== Proximity partners of PU.1 lacking its glutamine-rich domain in human CTV-1 cells (BioID) ==

PU.1 is a hematopoietic ETS-family transcription factor with several N-terminal activation regions, including a glutamine-rich domain. A PU.1 mutant missing this domain was fused to the promiscuous biotin ligase BirA* and expressed from transfected mRNA in CTV-1 leukemia cells, which do not make PU.1 themselves. Biotinylated neighbouring proteins were isolated on streptavidin and compared with pull-downs from a nuclear-targeted biotin ligase alone.

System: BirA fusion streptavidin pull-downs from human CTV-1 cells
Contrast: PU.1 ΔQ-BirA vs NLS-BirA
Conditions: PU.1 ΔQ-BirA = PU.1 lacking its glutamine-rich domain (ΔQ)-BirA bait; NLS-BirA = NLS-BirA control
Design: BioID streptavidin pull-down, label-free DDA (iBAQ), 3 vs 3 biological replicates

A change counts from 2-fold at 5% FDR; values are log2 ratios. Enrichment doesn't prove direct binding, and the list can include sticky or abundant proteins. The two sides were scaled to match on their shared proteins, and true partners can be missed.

Of 2167 proteins tested, 79 were enriched.

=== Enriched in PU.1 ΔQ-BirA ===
SPI1: +9.0, 3/3 agree, q=0.0003; ARID1B: +3.5, 3/3 agree, q=0.0003; TAL1: +3.5, 3/3 agree, q=0.02; TFAP2A: +3.4, 3/3 agree, q=0.02; KMT2C: +3.2, 3/3 agree, q=0.009; ARID1A: +3.1, 3/3 agree, q=0.001; MSANTD2: +2.9, 3/3 agree, q=0.02; GSE1: +2.9, 3/3 agree, q=0.03.
ING3: +2.8, 3/3 agree, q=0.03; HOMEZ: +2.8, 3/3 agree, q=0.01; SRCAP: +2.7, 3/3 agree, q=0.009; FOXP1: +2.6, 3/3 agree, q=0.05; FLI1: +2.6, 3/3 agree, q=0.002; ARID5B: +2.6, 3/3 agree, q=0.007; AHDC1: +2.6, 3/3 agree, q=0.009; ADNP2: +2.6, 3/3 agree, q=0.02.
FOXB1: +2.6, 3/3 agree, q=0.009; PLAGL2: +2.5, 3/3 agree, q=0.04; FOXP4: +2.5, 3/3 agree, q=0.05; TRIM24: +2.5, 3/3 agree, q=0.009; ATXN7: +2.4, 3/3 agree, q=0.05; EPC2: +2.4, 3/3 agree, q=0.05; HIC1: +2.3, 3/3 agree, q=0.008; VEZF1: +2.3, 3/3 agree, q=0.02.
TCF3: +2.3, 3/3 agree, q=0.05; ARID2: +2.2, 3/3 agree, q=0.003; KMT2D: +2.2, 3/3 agree, q=0.02; CDK2AP1/CDK2AP2: +2.2, 3/3 agree, q=0.04; ZNF521: +2.2, 3/3 agree, q=0.04; ACTL6A: +2.2, 3/3 agree, q=0.01; SATB1: +2.1, 3/3 agree, q=0.008; TRIM33: +2.1, 3/3 agree, q=0.02.
CDC20: +2.1, 3/3 agree, q=0.05; ZNF516: +2.1, 3/3 agree, q=0.05; GATA3: +2.1, 3/3 agree, q=0.009; SMARCD2: +2.1, 3/3 agree, q=0.009; ZFP1: +2.1, 3/3 agree, q=0.04; ATF3: +2.0, 3/3 agree, q=0.02; RFX1: +1.9, 3/3 agree, q=0.02; MAZ: +1.9, 3/3 agree, q=0.02.
MIDEAS: +1.9, 3/3 agree, q=0.009; ZNF362: +1.8, 3/3 agree, q=0.01; NCOR2: +1.8, 3/3 agree, q=0.03; SMARCE1: +1.8, 3/3 agree, q=0.02; RREB1: +1.7, 3/3 agree, q=0.01; ZNF518B: +1.7, 3/3 agree, q=0.03; EPC1: +1.7, 3/3 agree, q=0.02; NFRKB: +1.7, 3/3 agree, q=0.02.
PRR12: +1.7, 3/3 agree, q=0.05; LIN54: +1.7, 3/3 agree, q=0.02; CHD7: +1.7, 3/3 agree, q=0.01; TCF7: +1.7, 3/3 agree, q=0.03; NR2C2: +1.7, 3/3 agree, q=0.01; TCF20: +1.6, 3/3 agree, q=0.01; ZNF217: +1.6, 3/3 agree, q=0.04; PHF21A: +1.6, 3/3 agree, q=0.02.
FOXK2: +1.6, 3/3 agree, q=0.03; DPF3: +1.6, 3/3 agree, q=0.01; ZNF281: +1.6, 3/3 agree, q=0.01; PBRM1: +1.6, 3/3 agree, q=0.02; UBN2: +1.5, 3/3 agree, q=0.02; SAP130: +1.5, 3/3 agree, q=0.03; ZNF292: +1.5, 3/3 agree, q=0.009; LEF1: +1.5, 3/3 agree, q=0.01.
NR2C1: +1.5, 3/3 agree, q=0.02; ELF2: +1.4, 3/3 agree, q=0.01; CUX1: +1.4, 3/3 agree, q=0.02; UBN1: +1.4, 3/3 agree, q=0.04; ADNP: +1.4, 3/3 agree, q=0.01; EP400: +1.3, 3/3 agree, q=0.01; MYBL2: +1.3, 3/3 agree, q=0.04; GATAD2A: +1.3, 3/3 agree, q=0.04.
ARID3A: +1.3, 3/3 agree, q=0.05; H3C1/H3-4/H3-5: +1.2, 3/3 agree, q=0.04; ZNF148: +1.1, 3/3 agree, q=0.04; ARID3B: +1.1, 3/3 agree, q=0.04; SMARCA4: +1.1, 3/3 agree, q=0.05; POGZ: +1.0, 3/3 agree, q=0.04.

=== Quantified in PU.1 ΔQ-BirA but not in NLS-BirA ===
ZNF710: 3/3 replicates.

Besides the PU.1 bait, the enriched proteins include SWI/SNF subunits (ARID1A, ARID1B, ARID2), KMT2C and KMT2D, components of the NuA4/TIP60 and SRCAP complexes (EPC1, EPC2, ING3, SRCAP), and transcription factors such as TAL1, FLI1, TCF3 and several forkhead proteins. Deleting the glutamine-rich region therefore leaves much of the wild-type partner spectrum in place.